Urine metabolites of male Swiss Webster mice mono-colonized with Citrobacter portucalensis

Germ-free male Swiss Webster mice were colonized by oral gavage with one bacterium, Citrobacter portucalensis. Urine was collected nine days later. C. portucalensis is a facultatively anaerobic member of the Enterobacteriaceae. Small molecules were measured by reversed-phase LC-MS in positive mode and named by matching to authentic standards.

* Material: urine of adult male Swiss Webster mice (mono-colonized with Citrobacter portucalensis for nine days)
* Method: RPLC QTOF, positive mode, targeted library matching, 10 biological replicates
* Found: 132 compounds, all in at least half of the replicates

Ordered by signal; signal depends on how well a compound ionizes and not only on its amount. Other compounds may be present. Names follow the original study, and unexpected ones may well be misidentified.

rank	molecule	found_in
1	Isovalerylglycine	10/10
2	Creatine	10/10
3	Creatinine	10/10
4	Choline	10/10
5	Hexanoylglycine	10/10
6	4-Guanidinobutanoic acid	5/10
7	Pipecolic acid	5/10
8	Leucine or Norleucine	5/10
9	Trigonelline	10/10
10	Acetylcholine	5/10
11	Guanidinoacetic acid	10/10
12	Allantoin	10/10
13	Carnitine	10/10
14	Urocanic acid	5/10
15	N6,N6,N6-Trimethyllysine	10/10
16	Pantothenic acid	10/10
17	Nicotinamide	10/10
18	Hippuric acid	10/10
19	Pyroglutamic acid	10/10
20	Phenylalanine	10/10
21	Phenylacetylglycine	5/10
22	N-Acetylglutamine	10/10
23	5-Aminopentanoic acid or Valine	5/10
24	Allo-isoleucine or Isoleucine	10/10
25	Taurine	5/10
26	4-Acetamidobutanoic acid	10/10
27	Adenosine	10/10
28	Glutamine	10/10
29	N-Acetyllysine	10/10
30	Imidazoleacetic acid	5/10
31	1-Methylnicotinamide	5/10
32	2-Methylhippuric acid	10/10
33	Homocitrulline	10/10
34	N-Methyltryptamine	5/10
35	N-Butyrylglycine	5/10
36	5-Hydroxytryptophan	10/10
37	Kynurenic acid	5/10
38	Tyrosine	10/10
39	Citric acid	10/10
40	Aminobutyric acid	5/10
41	Indolelactic acid	10/10
42	Glycerophosphocholine	10/10
43	Lysine	10/10
44	Riboflavin	10/10
45	4-Pyridoxic acid	10/10
46	Ornithine	10/10
47	Sphinganine	5/10
48	Alanine or Beta-Alanine or Sarcosine	10/10
49	Spermidine	10/10
50	Tryptophan	10/10
51	Asparagine	10/10
52	Phenylacetic acid	10/10
53	Hexose phosphate	10/10
54	5-Hydroxymethyl-2-furancarboxylic acid	10/10
55	Homocysteine	5/10
56	N-Methylglutamic acid	5/10
57	Phosphocholine	10/10
58	Carnosine	10/10
59	1,6-Anhydroglucose	10/10
60	3-Hydroxy-2-methyl-4-pyrone	5/10
61	Cadaverine	10/10
62	N-Acetylglutamic acid	10/10
63	4-Hydroxyphenylglycine	5/10
64	Glycerol 2-phosphate	5/10
65	5,6-Dihydrothymine	10/10
66	Cystathionine	10/10
67	Cystine	10/10
68	N-Acetyltyrosine	5/10
69	1-Aminocyclopropane-1-carboxylic acid	10/10
70	Putrescine	5/10
71	Hydroxyadipic acid or 3-Hydroxy-3-methylglutaric acid	5/10
72	N-Acetylhexosamine	5/10
73	Arginine	5/10
74	Serine	10/10
75	Propylparaben	10/10
76	O-Acetylserine	5/10
77	3-Methyladenine	5/10
78	3-Methylhistamine	5/10
79	3-Hexenedioic acid	5/10
80	CAR 3:0	5/10
81	Methionine	5/10
82	2-Aminoadipic acid	5/10
83	8-Hydroxyquinoline	10/10
84	5-Methoxyindole-3-acetic acid	5/10
85	Cytosine	10/10
86	Syringic acid	10/10
87	Salicylhydroxamic acid	5/10
88	N-Acetylneuraminic acid	5/10
89	Uridine	10/10
90	cAMP	10/10
91	Tiglylglycine	5/10
92	3-Methylhistidine	5/10
93	Erythritol or Threitol	5/10
94	Creatine phosphate	5/10
95	3-Phenylpropionylglycine	5/10
96	Methylsuccinic acid	5/10
97	N,N-Dimethylglycine	5/10
98	4-Quinolinecarboxylic acid	5/10
99	5-Hydroxyindoleacetic acid	5/10
100	Acetylcarnitine	5/10
101	2-(4-Hydroxyphenyl)propionic acid	5/10
102	Xanthosine	5/10
103	Galactitol or Mannitol	5/10
104	Guanosine	5/10
105	Agmatine	5/10
106	Gluconolactone or Gulonic acid gamma-lactone	5/10
107	2-Hydroxyphenylacetic acid	5/10
108	p-Coumaric acid	5/10
109	5'-Methylthioadenosine	5/10
110	Aspartic acid	10/10
111	1,3-Diaminopropane	5/10
112	N-Amidinoaspartic acid	5/10
113	Uracil	5/10
114	Deoxycytidine	5/10
115	Aconitic acid	5/10
116	Hexosamine	5/10
117	Quinic acid	5/10
118	Maltotriose or Raffinose	5/10
119	Cytidine	5/10
120	1,5-Anhydroglucitol	5/10
121	Bicine	5/10
122	Spermine	5/10
123	5-Hydroxylysine	5/10
124	Allantoic acid	5/10
125	Glucosaminic acid	5/10
126	S-Carboxymethylcysteine	5/10
127	cGMP	5/10
128	Cytidine 2',3'-cyclic monophosphate	5/10
129	Deoxycarnitine	5/10
130	Nicotinamide mononucleotide	5/10
131	Thymidine	5/10
132	Aminomalonic acid	5/10

The top of the list is mostly host and dietary metabolites: isovalerylglycine, creatine, creatinine, choline and trigonelline. Pipecolic acid and 4-guanidinobutanoic acid also rank fairly high. They can come from lysine and arginine metabolism respectively, by either the host or microbes. The 10 replicates come from at most eight mice, so some are repeat samples from the same animals.